**ESYT1 Extended synaptotagmin-1 in Homo sapiens (entries 1 to 249 of 1247)**

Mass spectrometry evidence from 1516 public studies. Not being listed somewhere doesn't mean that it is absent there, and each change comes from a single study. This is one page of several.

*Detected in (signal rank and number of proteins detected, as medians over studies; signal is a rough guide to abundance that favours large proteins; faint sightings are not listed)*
* TT cells; rank 47 of 8100 (1 study)
* prostate tumor orthograft (Homo sapiens with Mus musculus); rank 42 of 3000 (1 study)
* patient-derived tumoroids; rank 75 of 6600 (1 study)
* HBLAK cells; rank 57 of 2400 (1 study)
* renal proximal tubular epithelial cells (Homo sapiens with BK polyomavirus); rank 100 of 7500 (1 study)
* renal proximal tubular epithelial cells; rank 110 of 7500 (1 study)
* acute myeloid leukemia cells; rank 87 of 4300 (1 study)
* iris; rank 73 of 2800 (1 study)
* proximal tubular epithelial cells; rank 110 of 6400 (1 study)
* skin-derived mast cells; rank 92 of 4100 (1 study)
* Tig120 fibroblasts; rank 85 of 3500 (1 study)
* N/TERT-1 keratinocytes; rank 130 of 6900 (1 study)
* bone marrow stromal stem cells; rank 96 of 3700 (1 study)
* SW1710 cells; rank 80 of 2500 (1 study)
* skin mast cells; rank 89 of 2900 (1 study)
* HFE145 cells; rank 82 of 2400 (1 study)
* hepatic stellate cells; rank 140 of 6400 (1 study)
* bladder cancer cell lines; rank 120 of 4900 (1 study)
* PEO1 cells; rank 150 of 6300 (1 study)
* HSMM-C3 cells; rank 120 of 4100 (1 study)
* valve interstitial cells; rank 170 of 7600 (1 study)
* RH36 cells; rank 130 of 4300 (1 study)
* adipocytes; rank 120 of 3700 (2 studies, 58 to 190)
* KYSE-270 cells; rank 190 of 8300 (1 study)
* adipose tissue mast cells; rank 120 of 3000 (1 study)
* VM-Cub-1 cells; rank 110 of 2400 (1 study)
* liver sinusoidal endothelial cells; rank 180 of 6800 (1 study)
* CD4+CCR6+ T cells; rank 160 of 5000 (1 study)
* SET-2 cells; rank 180 of 5900 (1 study)
* intrahepatic cholangiocarcinoma cell lines; rank 120 of 2700 (1 study)
* NUGC-4 cells; rank 110 of 2300 (1 study)
* peripheral blood leukemia cells; rank 180 of 5600 (3 studies, 140 to 180)
* SNU-423 cells; rank 190 of 6600 (1 study)
* GAMG cells; rank 200 of 7000 (2 studies, 58 to 350)
* TIG-3 cells; rank 200 of 6700 (1 study)
* 1BR3-hTERT cells; rank 220 of 7400 (1 study)
* podocytes; rank 130 of 2400 (1 study)
* peripheral blood AML blasts; rank 190 of 5500 (1 study)
* HFF-1 cells (Homo sapiens with Human betaherpesvirus 5); rank 190 of 5100 (1 study)
* UT-7 cells; rank 200 of 5900 (1 study)
* Hep3B2.1-7 cells; rank 210 of 6600 (1 study)
* NCI-H660 cells; rank 260 of 9500 (1 study)
* HEK293 Flp-In cells; rank 240 of 8400 (1 study)
* cultured cancer cells; rank 250 of 8300 (1 study)
* osteoblasts; rank 230 of 7100 (1 study)
* OV231 cells; rank 230 of 7200 (1 study)
* MKN45 cells; rank 140 of 2400 (1 study)
* HFF cells infected with parasites (Toxoplasma gondii with Homo sapiens); rank 180 of 4000 (1 study)
* intestinal epithelial cell monolayers; rank 210 of 5500 (1 study)
* activated CD4+ T cells; rank 170 of 3400 (1 study)
* hTERT-BJ-5ta fibroblasts; rank 140 of 2300 (1 study)
* COR-L24 cells; rank 270 of 8500 (1 study)
* SU.86.86 cells; rank 260 of 7900 (1 study)
* regulatory T cells; rank 160 of 3100 (1 study)
* CD8+ CAR-T cells; rank 240 of 6400 (1 study)
* Ishikawa cells; rank 220 of 5400 (2 studies, 140 to 290)
* chronic lymphocytic leukemia cells; rank 180 of 3800 (3 studies, 140 to 300)
* myospheres; rank 150 of 2500 (1 study)
* giant cell tumor of bone cells; rank 260 of 7000 (1 study)
* internal thoracic artery endothelial cells; rank 170 of 3000 (1 study)
* conventional CD4+ T cells; rank 170 of 3000 (1 study)
* JJN-3 cells; rank 290 of 8400 (1 study)
* CD3+ T cells; rank 170 of 3100 (1 study)
* anterior lens capsule; rank 230 of 5500 (1 study)
* pancreatic cancer cell lines; rank 190 of 3500 (1 study)
* CD4+ T cells; rank 230 of 5200 (4 studies, 170 to 260)
* BJ fibroblasts; rank 160 of 2500 (1 study)
* urothelial cells; rank 280 of 7500 (1 study)
* lymphoblastoid cells; rank 200 of 3600 (2 studies, 140 to 260)
* urothelial cells (Homo sapiens with BK polyomavirus); rank 290 of 7500 (1 study)
* NCI-H929 cells; rank 310 of 8500 (1 study)
* MDA-MB-231-LM2 cells; rank 260 of 5600 (1 study)
* glioblastoma stem cells; rank 190 of 2900 (2 studies, 89 to 290)
* kidney tubular epithelial cells; rank 330 of 9200 (1 study)
* mitral valve; rank 190 of 3000 (1 study)
* urothelial tumoroids; rank 220 of 3800 (1 study)
* MRC-5 cells (Homo sapiens with Simian adenovirus Y25 with Severe acute respiratory syndrome coronavirus 2); rank 270 of 5900 (1 study)
* memory T cells; rank 270 of 5500 (1 study)
* CD4+ CAR-T cells; rank 260 of 5100 (1 study)
* craniopharyngioma; rank 220 of 3600 (1 study)
* dermal lymphatic endothelial cells; rank 250 of 4600 (1 study)
* TEX cells; rank 300 of 6800 (1 study)
* HUVEC-CS cells; rank 280 of 5900 (1 study)
* HCCLM3 cells; rank 280 of 5800 (1 study)
* HFFF-TERT fibroblasts (Homo sapiens with human cytomegalovirus); rank 280 of 5800 (1 study)
* naive T cells; rank 270 of 5400 (1 study)
* A549-hACE2 cells; rank 310 of 6700 (1 study)
* A549 cells (Homo sapiens with Human adenovirus C serotype 5); rank 280 of 5600 (1 study)
* HEL92.1.7 cells; rank 290 of 5800 (1 study)
* cultured breast cell line; rank 320 of 6900 (1 study)
* ME-1 cells; rank 290 of 5800 (1 study)
* A549-hACE2 cells (Homo sapiens with Severe acute respiratory syndrome coronavirus 2); rank 310 of 6700 (1 study)
* C-28/I2 cells; rank 240 of 3800 (1 study)
* LX-2 cells; rank 330 of 7300 (2 studies, 270 to 390)
* visceral adipose tissue; rank 180 of 2300 (3 studies, 150 to 410)
* iPSC-derived endothelial cells; rank 320 of 6700 (1 study)
* HMC3 cells; rank 350 of 8100 (2 studies, 320 to 380)
* enteroids; rank 310 of 6300 (1 study)
* lung microvascular endothelial cells; rank 270 of 4600 (1 study)
* LS180 cells; rank 420 of 11000 (1 study)
* bronchial epithelial cells (Homo sapiens with Severe acute respiratory syndrome coronavirus 2); rank 300 of 5400 (1 study)
* umbilical cord blood; rank 190 of 2200 (1 study)
* HLE-B3 cells; rank 280 of 4600 (1 study)
* ML-2 cells; rank 320 of 5800 (1 study)
* RT-112 cells; rank 220 of 2600 (1 study)
* bronchial epithelial cells (Homo sapiens with Severe acute respiratory syndrome-related coronavirus); rank 310 of 5400 (1 study)
* ovarian clear cell carcinoma cells; rank 330 of 6100 (1 study)
* Ewing sarcoma cells; rank 370 of 7300 (1 study)
* olfactory neuroepithelial cells; rank 240 of 2900 (1 study)
* glioma stem cells; rank 370 of 7000 (3 studies, 360 to 3400)
* GSC456 glioblastoma stem cells; rank 370 of 7000 (1 study)
* peripheral blood mononuclear cells; rank 340 of 5900 (5 studies, 42 to 730)
* fibroblasts (Homo sapiens with Murine respirovirus); rank 380 of 7300 (1 study)
* HFE cells; rank 180 of 1700 (1 study)
* SUIT-2.028 cells; rank 190 of 1700 (1 study)
* PC-3 cells; rank 340 of 5800 (10 studies, middle half 270 to 640)
* Calu-3 cells; rank 390 of 7400 (2 studies, 130 to 640)
* peripheral blood leukocytes; rank 290 of 4100 (1 study)
* cancer-associated fibroblasts; rank 370 of 6700 (2 studies, 180 to 560)
* AML blasts; rank 340 of 5800 (2 studies, 140 to 550)
* lung alveoli; rank 190 of 1700 (1 study)
* astrocytes (Homo sapiens with Human immunodeficiency virus 1 with Severe acute respiratory syndrome coronavirus 2); rank 340 of 5600 (1 study)
* platelets; rank 260 of 3100 (7 studies, 230 to 680)
* dermal microvascular endothelial cells; rank 380 of 6700 (2 studies, 340 to 420)
* SCaBER cells; rank 340 of 5400 (1 study)
* KMS-34 cells; rank 320 of 4700 (1 study)
* CD34+ bone marrow cells; rank 300 of 4100 (1 study)
* placenta barrier model; rank 390 of 7000 (1 study)
* brain microvascular endothelial cells; rank 330 of 4900 (5 studies, 270 to 410)
* HL-60 cells; rank 290 of 3800 (5 studies, 130 to 1400)
* U-87 MG cells; rank 340 of 5200 (4 studies, 45 to 550)
* ERα-CALUX cells; rank 320 of 4700 (1 study)
* bile duct; rank 320 of 4600 (1 study)
* trophectoderm stem cells; rank 260 of 3000 (1 study)
* MEL202 R625G-DEG cells; rank 420 of 7900 (1 study)
* A673 cells; rank 370 of 5900 (2 studies, 300 to 440)
* astrocytes (Homo sapiens with Severe acute respiratory syndrome coronavirus 2); rank 360 of 5600 (1 study)
* epithelial cells; rank 260 of 2900 (1 study)
* SCC13 cells; rank 320 of 4400 (1 study)
* pancreatic stellate cells; rank 320 of 4200 (1 study)
* T24 cells; rank 390 of 6400 (2 studies, 350 to 440)
* A549 cells (Homo sapiens with Influenza B virus); rank 360 of 5300 (1 study)
* pericytes; rank 400 of 6500 (1 study)
* skin fibroblasts; rank 310 of 3900 (10 studies, middle half 240 to 580)
* A549 cells (Homo sapiens with Simian adenovirus Y25 with Severe acute respiratory syndrome coronavirus 2); rank 400 of 6400 (1 study)
* HFFF-TERT fibroblasts (Homo sapiens with Human betaherpesvirus 5); rank 420 of 7000 (2 studies, 390 to 450)
* ARPE-19 cells; rank 410 of 6600 (2 studies, 220 to 590)
* Huh7 cells (Homo sapiens with MERS coronavirus); rank 420 of 6900 (1 study)
* RS4;11 cells; rank 390 of 5800 (1 study)
* Huh7 cells (Homo sapiens with SARS coronavirus); rank 410 of 6500 (1 study)
* H4 cells; rank 370 of 5100 (1 study)
* urothelial tumor cells; rank 310 of 3700 (1 study)
* NB1 cells; rank 470 of 8300 (2 studies, 420 to 520)
* Flp-In 293 cells; rank 460 of 7700 (1 study)
* CD8+ T cell clones; rank 280 of 2800 (1 study)
* 1321N1 cells; rank 550 of 11000 (1 study)
* Mono-Mac-6 cells; rank 410 of 6000 (1 study)
* CD34+ hematopoietic stem/progenitor cells; rank 440 of 7000 (1 study)
* THP-1 cells (Homo sapiens with Mycobacterium marinum); rank 290 of 3100 (1 study)
* endothelial cells; rank 270 of 2700 (2 studies, 120 to 430)
* fibroblasts; rank 400 of 5700 (6 studies, 270 to 850)
* U2OS cells; rank 370 of 4800 (20 studies, middle half 190 to 590)
* BJ-5ta cells; rank 430 of 6400 (1 study)
* HUVEC; rank 410 of 6000 (7 studies, 120 to 980)
* organotypic epidermis; rank 440 of 6700 (1 study)
* gingival fibroblasts (Homo sapiens with Human alphaherpesvirus 1); rank 380 of 5200 (1 study)
* SW1990 cells; rank 450 of 7000 (1 study)
* 22Rv1 cells; rank 390 of 5100 (8 studies, middle half 210 to 590)
* HFFF-TERT fibroblasts; rank 450 of 6900 (2 studies, 420 to 480)
* induced regulatory T cells; rank 320 of 3500 (1 study)
* bone marrow mesenchymal stromal cells; rank 380 of 4800 (2 studies, 270 to 490)
* THP-1 cells; rank 360 of 4400 (19 studies, middle half 220 to 490)
* PLB-985 cells; rank 420 of 5900 (1 study)
* bone marrow mesenchymal stem cells; rank 350 of 4000 (3 studies, 260 to 1000)
* T cells; rank 340 of 3700 (7 studies, 220 to 1000)
* subcutaneous adipose tissue; rank 310 of 3100 (4 studies, 150 to 620)
* monocyte-derived macrophages; rank 350 of 3900 (10 studies, middle half 260 to 470)
* Huh7 cells; rank 450 of 6500 (14 studies, middle half 320 to 740)
* pancreatic neuroendocrine neoplasm; rank 470 of 7000 (1 study)
* SKOV3-IP1 cells; rank 440 of 6300 (1 study)
* OCI-AML2 cells; rank 440 of 6100 (1 study)
* gastric cancer cell lines; rank 490 of 7500 (1 study)
* mammary gland; rank 170 of 950 (1 study)
* HFF-1 cells; rank 390 of 4700 (4 studies, 210 to 560)
* Huh7 xenograft tumor (Homo sapiens with Mus musculus); rank 380 of 4400 (1 study)
* RD cells; rank 500 of 7700 (2 studies, 260 to 750)
* glomeruli; rank 230 of 1600 (3 studies, 200 to 720)
* SNU-387 cells; rank 460 of 6300 (2 studies, 170 to 750)
* HFFF-TERT fibroblasts (Homo sapiens with Vaccinia virus); rank 480 of 6900 (2 studies, 480 to 490)
* SK-MEL-28 cells; rank 490 of 7000 (2 studies, 350 to 630)
* jejunal enteroids; rank 480 of 6700 (1 study)
* U1 cells (Homo sapiens with Human immunodeficiency virus 1); rank 470 of 6400 (1 study)
* KGN cells; rank 380 of 4100 (3 studies, 300 to 540)
* Ewing sarcoma xenograft tumors (Homo sapiens with Mus musculus); rank 440 of 5600 (1 study)
* Patu-T cells; rank 310 of 2800 (1 study)
* astrocytes; rank 370 of 4000 (3 studies, 320 to 670)
* limbal epithelial stem cells; rank 380 of 4100 (1 study)
* SF188 cells; rank 310 of 2800 (1 study)
* iPSC-derived cardiac cells; rank 490 of 6800 (1 study)
* mesenchymal stem cells; rank 410 of 4800 (4 studies, 240 to 450)
* BT-474 cells; rank 460 of 5800 (4 studies, 370 to 550)
* PNT1A cells; rank 440 of 5300 (1 study)
* UPMM3 cells; rank 340 of 3200 (1 study)
* SaOS-2 cells; rank 440 of 5400 (2 studies, 340 to 550)
* Huh1 cells; rank 460 of 5900 (2 studies, 260 to 670)
* monocyte-derived dendritic cells; rank 280 of 2100 (1 study)
* pericytes (Homo sapiens with Human immunodeficiency virus 1 with Severe acute respiratory syndrome coronavirus 2); rank 490 of 6500 (1 study)
* monocytes (Homo sapiens with Zika virus); rank 330 of 2800 (1 study)
* thoracic aorta; rank 500 of 6800 (1 study)
* A1847 cells; rank 410 of 4400 (1 study)
* hTERT RPE-1 cells; rank 520 of 7100 (3 studies, 280 to 940)
* amniotic fluid cells; rank 320 of 2700 (1 study)
* cholangiocytes; rank 540 of 7500 (1 study)
* MRC-5 cells; rank 370 of 3500 (3 studies, 280 to 550)
* cancer cell lines; rank 520 of 6900 (2 studies, 320 to 720)
* CD8+ T cells; rank 300 of 2400 (4 studies, 130 to 540)
* HBEC3-KT cells; rank 420 of 4600 (1 study)
* UPMM2 cells; rank 340 of 3000 (1 study)
* cerebral thrombus; rank 140 of 530 (1 study)
* MOLM-13 cells; rank 440 of 4800 (4 studies, 270 to 1200)
* blood platelets; rank 280 of 1900 (3 studies, 180 to 500)
* stem cell-derived cerebral organoids; rank 470 of 5600 (1 study)
* T47D cells; rank 420 of 4300 (8 studies, middle half 310 to 630)
* uterosacral ligament; rank 190 of 870 (1 study)
* Calu-3 cells (Homo sapiens with Severe acute respiratory syndrome coronavirus 2); rank 550 of 7400 (4 studies, 190 to 730)
* HFFF2 cells; rank 520 of 6700 (1 study)
* NB4 cells; rank 450 of 4900 (2 studies, 220 to 680)
* pericytes (Homo sapiens with Severe acute respiratory syndrome coronavirus 2); rank 520 of 6500 (1 study)
* KBM-7 cells; rank 560 of 7500 (1 study)
* CHLA-266 cells; rank 340 of 2700 (1 study)
* hESC-derived organoids; rank 550 of 7200 (1 study)
* mature scar; rank 240 of 1400 (1 study)
* MOLT-4 cells; rank 480 of 5600 (2 studies, 420 to 560)
* sonicate fluid; rank 340 of 2700 (1 study)
* induced hepatocytes; rank 500 of 5900 (1 study)
* NT2-D1 cells; rank 450 of 4800 (1 study)
* 293T cells (Homo sapiens with Severe acute respiratory syndrome coronavirus 2); rank 570 of 7600 (1 study)
* H1688 cells; rank 300 of 2200 (1 study)
* EOL-1 cells; rank 500 of 5900 (1 study)
* skeletal muscle myotubes; rank 380 of 3400 (2 studies, 140 to 620)
* SW480 and SW620 cells; rank 400 of 3700 (1 study)
* brown adipocytes; rank 360 of 3100 (1 study)
* cultured adipocytes; rank 510 of 6000 (1 study)
* fibroblasts (Homo sapiens with human cytomegalovirus); rank 540 of 6600 (1 study)
* OVSAHO cells; rank 470 of 5000 (1 study)
* hepatic progenitor cells; rank 390 of 3400 (1 study)
* cardiac fibroblasts; rank 380 of 3200 (2 studies, 350 to 410)
* THP-1 cells (Homo sapiens with Semliki Forest virus); rank 470 of 4900 (1 study)
* SUM159PT cells; rank 500 of 5600 (6 studies, 260 to 1500)